**Fish oil and lipids of azoxymethane-exposed rat colon (negative-ion mode)**

All rats here received the colon carcinogen azoxymethane (AOM). Normal-looking colon from rats also given fish oil was compared with colon from rats not given it. Fish oil provides the omega-3 fatty acids EPA (20:5) and DHA (22:6), which replace omega-6 fatty acids in membrane phospholipids.

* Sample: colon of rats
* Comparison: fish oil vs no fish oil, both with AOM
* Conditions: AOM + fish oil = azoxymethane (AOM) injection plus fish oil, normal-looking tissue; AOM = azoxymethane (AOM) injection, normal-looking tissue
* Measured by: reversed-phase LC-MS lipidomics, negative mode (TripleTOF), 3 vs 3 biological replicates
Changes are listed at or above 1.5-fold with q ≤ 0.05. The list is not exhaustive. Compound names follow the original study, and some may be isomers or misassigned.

Of 249 compounds tested, 23 were higher and 24 lower in “AOM + fish oil” than in “AOM”.

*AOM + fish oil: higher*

| compound | fold change | same direction in | q |
| --- | --- | --- | --- |
| PG 44:12 | 11-fold | 3/3 | 2e-05 |
| CL 74:9 | 10-fold | 3/3 | 0.001 |
| PE P-36:5 | 9.6-fold | 3/3 | 2e-05 |
| PA 38:5 | 5.1-fold | 3/3 | 0.02 |
| PE P-42:6 | 5.1-fold | 3/3 | 0.0002 |
| PC 36:5 | 4.3-fold | 3/3 | 0.001 |
| PS 40:5 | 4.1-fold | 3/3 | 0.0002 |
| PE 36:6 | 3.9-fold | 3/3 | 0.02 |
| PC 34:5 | 3.9-fold | 3/3 | 0.04 |
| PS 40:6 | 3.2-fold | 3/3 | 0.0002 |
| PG 44:11 | 3.1-fold | 3/3 | 0.005 |
| PI 34:1 | 3-fold | 3/3 | 0.0003 |
| PC 37:5 | 2.8-fold | 3/3 | 0.04 |
| PE 38:6 | 2.7-fold | 3/3 | 0.002 |
| PE 37:5 | 2.3-fold | 3/3 | 0.02 |
| PE P-38:6 | 2.2-fold | 3/3 | 0.0004 |
| PE P-40:6 | 2-fold | 3/3 | 0.002 |
| PS 35:1 | 2-fold | 3/3 | 0.02 |
| PS 36:2 | 1.9-fold | 3/3 | 0.01 |
| PC 33:1 | 1.8-fold | 3/3 | 0.05 |
| PC 38:6 | 1.7-fold | 3/3 | 0.03 |
| PC 40:6 | 1.6-fold | 3/3 | 0.04 |
| PE P-36:1 | 1.5-fold | 3/3 | 0.04 |

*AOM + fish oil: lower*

| name | fold change | same direction in | q |
| --- | --- | --- | --- |
| PG 44:8 | 8.2-fold | 3/3 | 0.01 |
| PG 42:8 | 5.4-fold | 3/3 | 0.004 |
| PG 40:5 | 5.2-fold | 3/3 | 0.01 |
| PS 40:4 | 4.2-fold | 3/3 | 0.0002 |
| PE 40:4 | 4-fold | 3/3 | 0.0002 |
| FA 22:3 | 3.6-fold | 3/3 | 4e-05 |
| PC 40:4 | 3.6-fold | 3/3 | 0.001 |
| CL 78:12 | 3.4-fold | 3/3 | 0.04 |
| FA 24:3 | 2.8-fold | 3/3 | 0.001 |
| PG 38:5 | 2.7-fold | 3/3 | 0.03 |
| PG 38:3 | 2.3-fold | 3/3 | 0.05 |
| PE 32:2 | 2.3-fold | 3/3 | 0.04 |
| PE P-40:4 | 2.2-fold | 3/3 | 0.001 |
| PG 40:4 | 2.2-fold | 3/3 | 0.05 |
| PE 40:3 | 2.1-fold | 3/3 | 0.02 |
| FA 22:2 | 2.1-fold | 3/3 | 0.004 |
| PE 33:2 | 2-fold | 3/3 | 0.05 |
| PE P-40:3 | 1.9-fold | 3/3 | 0.01 |
| FA 24:0 | 1.8-fold | 3/3 | 0.02 |
| FA 22:1 | 1.8-fold | 3/3 | 0.01 |
| Arachidonic acid | 1.7-fold | 3/3 | 0.007 |
| FA 20:2 | 1.7-fold | 3/3 | 0.01 |
| PE P-38:4 | 1.7-fold | 3/3 | 0.01 |
| PC 38:4 | 1.7-fold | 3/3 | 0.03 |

Lipids likely to carry EPA or DHA, such as PE P-36:5, PE P-42:6, PC 36:5 and PS 40:6, increase with fish oil. Species likely to carry 22:4 (PE 40:4, PS 40:4, PC 40:4) decrease, along with free arachidonic acid and other free fatty acids.